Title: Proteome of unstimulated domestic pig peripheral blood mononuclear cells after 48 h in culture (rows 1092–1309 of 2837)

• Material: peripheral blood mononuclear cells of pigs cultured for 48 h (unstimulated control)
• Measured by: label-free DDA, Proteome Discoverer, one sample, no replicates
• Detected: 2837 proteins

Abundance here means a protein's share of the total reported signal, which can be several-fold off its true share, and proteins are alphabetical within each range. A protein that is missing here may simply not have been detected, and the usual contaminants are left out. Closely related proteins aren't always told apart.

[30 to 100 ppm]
gene,description
ABHD10,ABHD10 HGNC Symbol
ACADSB,ACADSB HGNC Symbol
ACOT9,ACOT9 HGNC Symbol
ADPRHL2,ADPRHL2 HGNC Symbol
ADSL,
ADSS,ADSS HumanOrth
AGK,AGK HGNC Symbol
AHSP,AHSP HGNC Symbol
ANK1,ANK1 HGNC Symbol
AP2M1,AP2M1 HGNC Symbol
APEH,APEH HumanOrth
APRT,APRT HumanOrth
ARFGAP3,ARFGAP3 HGNC Symbol
ARGLU1,ARGLU1 m-curated
ARHGEF2,ARHGEF2 HGNC Symbol
ARL6IP5,
ARRB1,ARRB1 HGNC Symbol
ASNS,
ATP2A1,
ATP5L,ATP5L HumanOrth
ATP6V0D1,ATP6V0D1 HGNC Symbol
ATP6V1C1,ATP6V1C1 HGNC Symbol
ATP6V1G1,ATP6V1G1 HumanOrth
BASP1,BASP1 HumanOrth
BCAP31,BCAP31 HGNC Symbol
BCAT1,BCAT1 HGNC Symbol
BICD2,BICD2 HumanOrth
BIN2,BIN2 HGNC Symbol
BTF3L4,BTF3L4 HGNC Symbol
C19orf43,C19orf43 HGNC Symbol
CAD,CAD HGNC Symbol
CALU,CALU HGNC Symbol
CAMK2D,
CAMP,CAMP HumanOrth
CARS,CARS HGNC Symbol
CASP6,CASP6 HGNC Symbol
CBX5,
CCAR1,CCAR1 HGNC Symbol
CD14,
CD2,CD2 HGNC Symbol
CD3G,
CD47,CD47 HGNC Symbol
CDK11B,CDK11B HumanOrth
CHMP4B,CHMP4B HGNC Symbol
CHORDC1,CHORDC1 HGNC Symbol
CKAP5,CKAP5 HGNC Symbol
CLIC2,CLIC2 HGNC Symbol
CLINT1,CLINT1 HGNC Symbol
COPE,COPE HumanOrth
COPG1,COPG1 HGNC Symbol
COPS7B,COPS7B HGNC Symbol
COPZ1,COPZ1 HGNC Symbol
CORO1B,CORO1B HGNC Symbol
CRYL1,CRYL1 m-curated
CSNK2B,CSNK2B m-curated
CSTF1,
CYB5B,CYB5B HGNC Symbol
CYB5R3,CYB5R3 HGNC Symbol
CYC1,CYC1 HumanOrth
DAB2,DAB2 HGNC Symbol
DAP3,DAP3 HumanOrth
DNAJB11,DNAJB11 HGNC Symbol
DNAJC2,DNAJC2 HGNC Symbol
DNAJC7,DNAJC7 HGNC Symbol
DOCK11,DOCK11 HumanOrth
DPY30,DPY30 HGNC Symbol
DR1,DR1 HGNC Symbol
DSP,DSP HGNC Symbol
EHD1,EHD1 HGNC Symbol
EIF3K,EIF3K HGNC Symbol
EIF4G2,EIF4G2 HGNC Symbol
ELMO2,ELMO2 HGNC Symbol
ENSSSCP00000020845,
EPS15,EPS15 HGNC Symbol
EXOSC10,EXOSC10 HGNC Symbol
FAM65B,FAM65B HGNC Symbol
FCER1G,
FEN1,FEN1 HGNC Symbol
FUCA1,FUCA1 HGNC Symbol
GART,GART HGNC Symbol
GBE1,
GCN1,GCN1 m-curated
GEMIN5,GEMIN5 HGNC Symbol
GGCT,GGCT HumanOrth
GNLY,GNLY HGNC Symbol
GNPDA1,GNPDA1 HGNC Symbol
GNS,GNS HumanOrth
GTF2I,GTF2I HGNC Symbol
GYS1,
GZMA,GZMA HGNC Symbol
HARS,HARS HGNC Symbol
HAUS5,HAUS5 HGNC Symbol
HMGCS1,HMGCS1 HGNC Symbol
HNRNPH2,HNRNPH2 HGNC Symbol
HSD17B4,HSD17B4 HGNC Symbol
IDH3G,IDH3G HGNC Symbol
IDI1,IDI1 HumanOrth
IGF2R,
KPNA3,KPNA3 HumanOrth
LARP1,LARP1 HumanOrth
LCK,LCK HGNC Symbol
LIMD2,LIMD2 HGNC Symbol
LSM3,LSM3 HumanOrth
LXN,LXN HGNC Symbol
LYPLA2,LYPLA2 HGNC Symbol
MANF,
MBD2,MBD2 HGNC Symbol
MLEC,MLEC HGNC Symbol
MRC1,MRC1 m-curated
MTCH2,MTCH2 HGNC Symbol
NAA15,NAA15 HGNC Symbol
NAMPT,Nicotinamide phosphoribosyltransferase
NCALD,NCALD HGNC Symbol
NCBP1,NCBP1 HGNC Symbol
NDRG1,NDRG1 HGNC Symbol
NDUFA10,NDUFA10 HGNC Symbol
NDUFA5,NDUFA5 HGNC Symbol
NDUFB10,NDUFB10 HGNC Symbol
NDUFB9,NDUFB9 HGNC Symbol
NDUFV2,NDUFV2 HGNC Symbol
NECAP2,NECAP2 HGNC Symbol
NFU1,NFU1 HGNC Symbol
NME1,
NOP2,NOP2 HGNC Symbol
NPLOC4,NPLOC4 HGNC Symbol
NSFL1C,NSFL1C HGNC Symbol
NT5C3A,NT5C3A HGNC Symbol
NUB1,NUB1 HGNC Symbol
NUCB1,NUCB1 HGNC Symbol
NUDT5,NUDT5 HumanOrth
NUP214,NUP214 HGNC Symbol
NUP62,NUP62 HGNC Symbol
NUTF2,NUTF2 HumanOrth
OGT,
OLA1,
OSBP,OSBP HGNC Symbol
OSGEP,OSGEP HGNC Symbol
PABPC4,PABPC4 HGNC Symbol
PAICS,PAICS HGNC Symbol
PAPSS2,PAPSS2 HGNC Symbol
PARN,PARN HGNC Symbol
PCMT1,
PDAP1,PDAP1 HGNC Symbol
PDCD5,PDCD5 HGNC Symbol
PEA15,PEA15 HGNC Symbol
PGAM5,PGAM5 HGNC Symbol
PGRMC1,
PIK3AP1,PIK3AP1 HGNC Symbol
PIK3R1,
PLCG2,PLCG2 HumanOrth
PNKP,PNKP HGNC Symbol
POLR2H,POLR2H HGNC Symbol
PPM1A,PPM1A HGNC Symbol
PREP,PREP HumanOrth
PSMB6,
PSMD7,PSMD7 HGNC Symbol
PSME3,
PTPN11,PTPN11 HGNC Symbol
PYCARD,PYCARD HGNC Symbol
RAB18,RAB18 HGNC Symbol
RAB21,RAB21 HGNC Symbol
RAB8B,RAB8B HGNC Symbol
RAE1,
RBM17,RBM17 HGNC Symbol
RBM25,RBM25 HGNC Symbol
RCSD1,RCSD1 HGNC Symbol
RHOG,RHOG HGNC Symbol
RLTPR,RLTPR HumanOrth
RPA2,RPA2 HGNC Symbol
RPN2,RPN2 HumanOrth
RSU1,RSU1 HumanOrth
RTCA,RTCA HGNC Symbol
RTN3,RTN3 HGNC Symbol
SACM1L,SACM1L HumanOrth
SAP18,SAP18 HGNC Symbol
SART1,SART1 HGNC Symbol
SBDS,SBDS HGNC Symbol
SBF1,SBF1 HGNC Symbol
SEC11A,SEC11A HGNC Symbol
SF3B4,SF3B4 HGNC Symbol
SF3B6,SF3B6 m-curated
SMARCB1,SMARCB1 HGNC Symbol
SMCHD1,SMCHD1 HumanOrth
SNX1,SNX1 HumanOrth
SNX5,SNX5 HGNC Symbol
SON,SON HGNC Symbol
SRSF11,SRSF11 m-curated
SRSF5,SRSF5 HGNC Symbol
STAT5A,
STIM1,
STK38,STK38 HGNC Symbol
STK39,STK39 HumanOrth
STT3A,STT3A HGNC Symbol
SYNE3,SYNE3 HGNC Symbol
TBCA,TBCA HGNC Symbol
TERF2IP,TERF2IP HGNC Symbol
TMED9,TMED9 HGNC Symbol
TMX3,TMX3 HGNC Symbol
TNFAIP8,
TOP2A,DNA topoisomerase 2-alpha
TPP1,TPP1 HGNC Symbol
TRA2A,
TRBC1,
TSN,TSN HGNC Symbol
UBA6,UBA6 HGNC Symbol
UBAP2L,UBAP2L HumanOrth
UBE2L6,
UBLCP1,UBLCP1 HGNC Symbol
UBTF,UBTF HGNC Symbol
UCHL5,UCHL5 HumanOrth
UNC119,UNC119 HumanOrth
USO1,USO1 HGNC Symbol
VAPB,
WASF2,WASF2 HGNC Symbol
WDR12,WDR12 HGNC Symbol
XRCC5,XRCC5 HGNC Symbol
ZC3HAV1,ZC3HAV1 m-curated
ZRANB2,